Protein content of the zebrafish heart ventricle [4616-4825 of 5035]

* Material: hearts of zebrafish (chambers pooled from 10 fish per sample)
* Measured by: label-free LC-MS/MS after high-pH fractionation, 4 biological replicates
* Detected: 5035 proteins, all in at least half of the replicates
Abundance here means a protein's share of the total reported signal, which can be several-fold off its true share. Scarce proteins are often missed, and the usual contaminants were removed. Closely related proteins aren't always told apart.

| gene | protein name | amount (ppm) | seen in |
| --- | --- | --- | --- |
| nedd4a | neural precursor cell expressed, developmentally down-regulated 4, E3 ubiquitin protein ligase | 0.82 | 3/4 |
| rangap1b | Ran GTPase activating protein 1b | 0.82 | 3/4 |
| dnajc10 | DnaJ (Hsp40) homolog, subfamily C, member 10 | 0.81 | 2/4 |
| fam171a1 | family with sequence similarity 171, member A1 | 0.81 | 3/4 |
| pycr3 | Pyrroline-5-carboxylate reductase 3 | 0.81 | 2/4 |
| ubr5 | ubiquitin protein ligase E3 component n-recognin 5 | 0.81 | 3/4 |
| hbbe1.2 | hemoglobin beta embryonic-1.2 | 0.81 | 2/4 |
| pet100 | PET100 homolog (S. cerevisiae) | 0.8 | 2/4 |
| hmox2b | heme oxygenase (decycling) 2b | 0.8 | 2/4 |
| htatsf1 | HIV TAT specific factor 1 | 0.8 | 2/4 |
| inpp5l |  | 0.79 | 3/4 |
| npl | N-acetylneuraminate pyruvate lyase (dihydrodipicolinate synthase) | 0.79 | 2/4 |
| cyp1b1 | cytochrome P450, family 1, subfamily B, polypeptide 1 | 0.79 | 3/4 |
| gnl3 | guanine nucleotide binding protein-like 3 (nucleolar) | 0.79 | 3/4 |
| arhgef6 | Rac/Cdc42 guanine nucleotide exchange factor (GEF) 6 | 0.79 | 3/4 |
| NAGA | N-acetylgalactosaminidase, alpha | 0.79 | 2/4 |
| ccdc90b | coiled-coil domain containing 90B | 0.79 | 2/4 |
| gprc5c | G protein-coupled receptor, family C, group 5, member C | 0.79 | 2/4 |
| erbb2 | v-erb-b2 erythroblastic leukemia viral oncogene homolog 2, neuro/glioblastoma derived oncogene homolog | 0.79 | 3/4 |
| sc:d217 |  | 0.79 | 3/4 |
| arf1 | ADP-ribosylation factor 1 | 0.79 | 3/4 |
| zgc:162608 |  | 0.78 | 2/4 |
| ENSDARG00000088041 | si:zfos-2269b6.1 | 0.78 | 3/4 |
| fam213b | family with sequence similarity 213, member B | 0.78 | 3/4 |
| mbnl1 | muscleblind-like (Drosophila) | 0.78 | 2/4 |
| trappc1 | trafficking protein particle complex 1 | 0.78 | 2/4 |
| map7d3 | MAP7 domain containing 3 | 0.78 | 2/4 |
| inab | internexin neuronal intermediate filament protein, alpha b | 0.78 | 2/4 |
| rbm45 | RNA binding motif protein 45 | 0.78 | 3/4 |
| arhgap29a | Rho GTPase activating protein 29a | 0.78 | 3/4 |
| srrm2 | serine/arginine repetitive matrix 2 | 0.77 | 2/4 |
| CABZ01052815.1 | ADAMTS-like 4 | 0.77 | 3/4 |
| abhd14a | abhydrolase domain containing 14A | 0.77 | 3/4 |
| PCIF1 | PDX1 C-terminal inhibiting factor 1 | 0.77 | 2/4 |
| rin3 | Ras and Rab interactor 3 | 0.77 | 2/4 |
| nosip | Nitric oxide synthase-interacting protein | 0.76 | 2/4 |
| P5436 | UPF0696 protein C11orf68 homolog | 0.76 | 2/4 |
| si:ch211-166a6.5 |  | 0.76 | 3/4 |
| cacna1g | calcium channel, voltage-dependent, T type, alpha 1G subunit | 0.76 | 3/4 |
| dock6 | dedicator of cytokinesis 6 | 0.76 | 3/4 |
| tom1 | target of myb1 (chicken) | 0.76 | 3/4 |
| agfg1b | ArfGAP with FG repeats 1b | 0.76 | 2/4 |
| eif2c4 | argonaute RISC catalytic component 4 | 0.76 | 2/4 |
| nrf1 | nuclear respiratory factor 1 | 0.76 | 3/4 |
| slc43a1b | solute carrier family 43, member 1b | 0.75 | 2/4 |
| ENSDARG00000087851 | mitochondrial ribosomal protein L53 | 0.75 | 2/4 |
| neflb | neurofilament, light polypeptide b | 0.75 | 4/4 |
| ralbp1 | ralA binding protein 1 | 0.75 | 2/4 |
| lima1 | LIM domain and actin binding 1 | 0.75 | 3/4 |
| atp6v1ab | ATPase, H+ transporting, lysosomal V1 subunit Ab | 0.75 | 3/4 |
| tmtc3 | transmembrane and tetratricopeptide repeat containing 3 | 0.74 | 4/4 |
| tab2 | TGF-beta-activated kinase 1 and MAP3K7-binding protein 2 | 0.74 | 2/4 |
| mkln1 | muskelin 1, intracellular mediator containing kelch motifs | 0.74 | 2/4 |
| mtrfr | Mitochondrial translation release factor in rescue | 0.74 | 2/4 |
| tubgcp3 | tubulin, gamma complex associated protein 3 | 0.74 | 3/4 |
| rab11a | RAB11a, member RAS oncogene family | 0.74 | 2/4 |
| mfge8b | milk fat globule-EGF factor 8 protein b | 0.74 | 2/4 |
| atp6v1c1b | V-type proton ATPase subunit C 1-B | 0.74 | 4/4 |
| pom121 | POM121 membrane glycoprotein (rat) | 0.74 | 2/4 |
| dock1 | dedicator of cytokinesis 1 | 0.74 | 4/4 |
| ptpn9b | protein tyrosine phosphatase, non-receptor type 9, b | 0.73 | 4/4 |
| sap30bp | SAP30 binding protein | 0.73 | 2/4 |
| ncs1b | neuronal calcium sensor 1b | 0.73 | 3/4 |
| si:ch211-125o16.4 |  | 0.73 | 2/4 |
| wdr54 | WD repeat domain 54 | 0.73 | 3/4 |
| cyp1c1 | cytochrome P450, family 1, subfamily C, polypeptide 1 | 0.73 | 3/4 |
| si:dkey-121j17.5 | si:dkey-121j17.5 | 0.73 | 3/4 |
| ENSDARG00000060587 | BAI1-associated protein 2b | 0.72 | 3/4 |
| pnpla4 | patatin-like phospholipase domain containing 4 | 0.72 | 2/4 |
| faah | fatty acid amide hydrolase | 0.72 | 3/4 |
| wdr3 | WD repeat domain 3 | 0.71 | 3/4 |
| larp4b | La ribonucleoprotein domain family, member 4B | 0.71 | 3/4 |
| CNNM3 | Uncharacterized protein | 0.71 | 2/4 |
| actr3b | ARP3 actin-related protein 3 homolog B (yeast) | 0.71 | 2/4 |
| psd3l | pleckstrin and Sec7 domain containing 3, like | 0.71 | 3/4 |
| zgc:77375 |  | 0.71 | 4/4 |
| ipo9 | importin 9 | 0.7 | 3/4 |
| riok3 | RIO kinase 3 (yeast) | 0.7 | 2/4 |
| eml3 | echinoderm microtubule associated protein like 3 | 0.7 | 3/4 |
| ENSDARG00000061570 | Dmx-like 2 | 0.7 | 3/4 |
| ppp1r14bb | protein phosphatase 1, regulatory (inhibitor) subunit 14Bb | 0.7 | 2/4 |
| dpp4 | dipeptidyl-peptidase 4 | 0.7 | 2/4 |
| mybpha | myosin binding protein Ha | 0.7 | 2/4 |
| neu1 | neuraminidase 1 | 0.7 | 2/4 |
| PDCL3 | phosducin-like 3 | 0.7 | 2/4 |
| bnip3 | BCL2/adenovirus E1B interacting protein 3 | 0.69 | 3/4 |
| ascl1b | achaete-scute complex-like 1b (Drosophila) | 0.69 | 2/4 |
| zgc:55741 | small glutamine-rich tetratricopeptide repeat (TPR)-containing, alpha | 0.69 | 2/4 |
| fastkd1 | FAST kinase domains 1 | 0.69 | 3/4 |
| polr2g | DNA-directed RNA polymerase II subunit RPB7 | 0.69 | 2/4 |
| tspan7b | tetraspanin 7b | 0.69 | 2/4 |
| praf2 | PRA1 domain family, member 2 | 0.69 | 2/4 |
| FKBP15 | FK506 binding protein 15, 133kDa | 0.69 | 2/4 |
| mustn1a | musculoskeletal, embryonic nuclear protein 1a | 0.69 | 2/4 |
| epcam | epithelial cell adhesion molecule | 0.69 | 2/4 |
| gale | UDP-galactose-4-epimerase | 0.69 | 2/4 |
| itgb3b | integrin beta 3b | 0.68 | 2/4 |
| tmem107 | transmembrane protein 128 | 0.68 | 2/4 |
| qrich1 | glutamine-rich 1 | 0.68 | 2/4 |
| wls | wntless homolog (Drosophila) | 0.68 | 3/4 |
| exosc1 | exosome component 1 | 0.68 | 3/4 |
| si:ch211-264f5.6 |  | 0.67 | 2/4 |
| mat2al | methionine adenosyltransferase II, alpha-like | 0.67 | 2/4 |
| glod5 | Glyoxalase domain-containing protein 5 | 0.67 | 2/4 |
| exosc7 | exosome component 7 | 0.67 | 3/4 |
| SCYL2 | SCY1-like 2 (S. cerevisiae) | 0.66 | 2/4 |
| ubr1 | ubiquitin protein ligase E3 component n-recognin 1 | 0.66 | 2/4 |
| cmc2 | COX assembly mitochondrial protein 2 homolog | 0.66 | 2/4 |
| dr1 | down-regulator of transcription 1 | 0.66 | 2/4 |
| ehbp1l1a | EH domain binding protein 1-like 1 | 0.66 | 2/4 |
| LOC555957 | EPH receptor B3 | 0.66 | 3/4 |
| ubash3ba | ubiquitin associated and SH3 domain containing B | 0.65 | 2/4 |
| nup188 | nucleoporin 188 | 0.65 | 3/4 |
| rps6ka5 | ribosomal protein S6 kinase, 90kDa, polypeptide 5 | 0.65 | 3/4 |
| epdr1 | ependymin related protein 1 | 0.65 | 2/4 |
| paf1 | paf1, RNA polymerase II associated factor, homolog (S. cerevisiae) | 0.65 | 2/4 |
| zcchc8 | zinc finger, CCHC domain containing 8 | 0.65 | 3/4 |
| mcm5 | MCM5 minichromosome maintenance deficient 5 (S. cerevisiae) | 0.65 | 2/4 |
| calcrlb | calcitonin receptor-like b | 0.65 | 2/4 |
| zgc:86896 |  | 0.65 | 2/4 |
| asap1a | ArfGAP with SH3 domain, ankyrin repeat and PH domain 1a | 0.65 | 2/4 |
| hccs | holocytochrome c synthase | 0.64 | 2/4 |
| wdr91 | WD repeat domain 91 | 0.64 | 2/4 |
| fus | fusion (involved in t(12 | 0.64 | 2/4 |
| zgc:153284 |  | 0.64 | 2/4 |
| bag5 | BCL2-associated athanogene 5 | 0.64 | 2/4 |
| pum2 | pumilio homolog 2 (Drosophila) | 0.63 | 2/4 |
| mdga1 | MAM domain containing glycosylphosphatidylinositol anchor 1 | 0.63 | 2/4 |
| srsf10b | serine/arginine-rich splicing factor 10 | 0.63 | 2/4 |
| zgc:101549 | N-acetylneuraminic acid synthase | 0.63 | 2/4 |
| si:ch211-262h13.5 |  | 0.62 | 2/4 |
| khnyn |  | 0.62 | 3/4 |
| spcs1 | signal peptidase complex subunit 1 homolog (S. cerevisiae) | 0.62 | 2/4 |
| itln1 | intelectin 1 | 0.62 | 2/4 |
| SUSD2 | sushi domain containing 2 | 0.61 | 2/4 |
| ppfibp1 | PTPRF interacting protein, binding protein 1 (liprin beta 1) | 0.61 | 3/4 |
| ENSDARG00000059778 | FK506 binding protein 15, 133kDa | 0.61 | 2/4 |
| tut1 | terminal uridylyl transferase 1, U6 snRNA-specific | 0.61 | 2/4 |
| adpgk | ADP-dependent glucokinase | 0.6 | 2/4 |
| smad4 | MAD homolog 4 (Drosophila) | 0.6 | 2/4 |
| exosc3 | exosome component 3 | 0.6 | 2/4 |
| nudt1 | Oxidized purine nucleoside triphosphate hydrolase | 0.6 | 2/4 |
| dlgap4a | discs, large (Drosophila) homolog-associated protein 4a | 0.6 | 3/4 |
| cbln14 | cerebellin 14 | 0.59 | 2/4 |
| rrs1 | RRS1 ribosome biogenesis regulator homolog (S. cerevisiae) | 0.59 | 2/4 |
| zgc:154075 |  | 0.59 | 2/4 |
| LRCH3 | leucine-rich repeats and calponin homology (CH) domain containing 3 | 0.59 | 2/4 |
| zgc:162184 |  | 0.58 | 2/4 |
| zfand1 | zinc finger, AN1-type domain 1 | 0.58 | 3/4 |
| coro1b | coronin, actin binding protein, 1B | 0.58 | 2/4 |
| pcmtd1 | protein-L-isoaspartate (D-aspartate) O-methyltransferase domain containing 1 | 0.58 | 2/4 |
| ENSDARG00000088353 | si:dkey-16p6.1 | 0.57 | 2/4 |
| tcaim | T cell activation inhibitor, mitochondrial | 0.57 | 3/4 |
| ate1 | arginyltransferase 1 | 0.57 | 2/4 |
| dpysl5a | dihydropyrimidinase-like 5a | 0.57 | 2/4 |
| si:dkey-266f7.1 | nuclear GTPase, germinal center associated | 0.57 | 3/4 |
| map1sb | microtubule-associated protein 1S | 0.57 | 2/4 |
| masp2 | mannan-binding lectin serine peptidase 2 | 0.57 | 2/4 |
| jagn1b | Protein jagunal homolog 1-B | 0.56 | 2/4 |
| synpo2la | synaptopodin 2-like | 0.56 | 2/4 |
| hk2 | hexokinase 2 | 0.56 | 2/4 |
| yod1 | Ubiquitin thioesterase OTU1 | 0.56 | 2/4 |
| slc25a47b | solute carrier family 25, member 47b | 0.56 | 2/4 |
| zfpm1 | zinc finger protein, multitype 1 | 0.56 | 2/4 |
| pphln1 | periphilin 1 | 0.56 | 2/4 |
| ENSDARG00000091075 | HGH1 homolog (S. cerevisiae) | 0.56 | 2/4 |
| med18 | Mediator of RNA polymerase II transcription subunit 18 | 0.56 | 3/4 |
| ddx41 | DEAD (Asp-Glu-Ala-Asp) box polypeptide 41 | 0.55 | 4/4 |
| cyp8b3 | cytochrome P450, family 8, subfamily B, polypeptide 3 | 0.55 | 3/4 |
| relb | v-rel reticuloendotheliosis viral oncogene homolog B | 0.55 | 2/4 |
| pip5k1ba | phosphatidylinositol-4-phosphate 5-kinase, type I, beta a | 0.55 | 2/4 |
| F8A2 | coagulation factor VIII-associated 2 | 0.55 | 2/4 |
| TRAPPC10 | trafficking protein particle complex 10 | 0.55 | 2/4 |
| vipas39 | VPS33B interacting protein, apical-basolateral polarity regulator, spe-39 homolog | 0.55 | 2/4 |
| csnk1g2a | casein kinase 1, gamma 2a | 0.54 | 2/4 |
| nle1 | notchless homolog 1 (Drosophila) | 0.54 | 2/4 |
| spp1 | secreted phosphoprotein 1 | 0.54 | 2/4 |
| skiv2l | superkiller viralicidic activity 2 (S. cerevisiae homolog)-like | 0.54 | 2/4 |
| si:dkey-5n18.1 | si:dkey-5n18.1 | 0.54 | 2/4 |
| ube2c | ubiquitin-conjugating enzyme E2C | 0.54 | 2/4 |
| si:dkeyp-38g8.5 | si:dkeyp-38g8.5 | 0.54 | 2/4 |
| pnkd | paroxysmal nonkinesigenic dyskinesia | 0.54 | 2/4 |
| sf3b5 | splicing factor 3b, subunit 5 | 0.54 | 3/4 |
| wipi1 | WD repeat domain, phosphoinositide interacting 1 | 0.54 | 2/4 |
| olfm1b | olfactomedin 1b | 0.53 | 3/4 |
| LECT2 | Uncharacterized protein | 0.53 | 2/4 |
| MON2 | MON2 homolog (S. cerevisiae) | 0.53 | 4/4 |
| f7 | coagulation factor VII | 0.53 | 2/4 |
| ccz1 | CCZ1 vacuolar protein trafficking and biogenesis associated homolog (S. cerevisiae) | 0.53 | 2/4 |
| csnk2a2b | casein kinase 2 alpha 2b | 0.53 | 3/4 |
| pdzd8 | PDZ domain containing 8 | 0.53 | 2/4 |
| hsd17b7 | hydroxysteroid (17-beta) dehydrogenase 7 | 0.52 | 3/4 |
| ubxn7 | UBX domain protein 7 | 0.52 | 3/4 |
| gtpbp10 | GTP-binding protein 10 (putative) | 0.52 | 2/4 |
| smarca5 | SWI/SNF related, matrix associated, actin dependent regulator of chromatin, subfamily a, member 5 | 0.51 | 3/4 |
| pde8b | phosphodiesterase 8B | 0.51 | 2/4 |
| cyldl | si:dkey-46i24.1 | 0.51 | 4/4 |
| igf2r | insulin-like growth factor 2 receptor | 0.51 | 2/4 |
| nos1 | nitric oxide synthase 1 (neuronal) | 0.51 | 2/4 |
| mybpc2b | myosin binding protein C, fast type b | 0.51 | 2/4 |
| ptbp3 | polypyrimidine tract binding protein 3 | 0.51 | 2/4 |
| si:ch211-114c12.2 |  | 0.51 | 3/4 |
| ENSDARG00000090536 | Uncharacterized protein | 0.5 | 2/4 |
| nras | neuroblastoma RAS viral (v-ras) oncogene homolog | 0.5 | 2/4 |
| cd2bp2 | CD2 antigen (cytoplasmic tail) binding protein 2 | 0.5 | 2/4 |
| tmed5 | transmembrane emp24 protein transport domain containing 5 | 0.5 | 2/4 |
| rraga | Ras-related GTP binding A | 0.5 | 2/4 |
| ache | Acetylcholinesterase | 0.5 | 2/4 |
| park2 | Parkinson disease (autosomal recessive, juvenile) 2, parkin | 0.5 | 2/4 |
| zgc:193505 |  | 0.5 | 2/4 |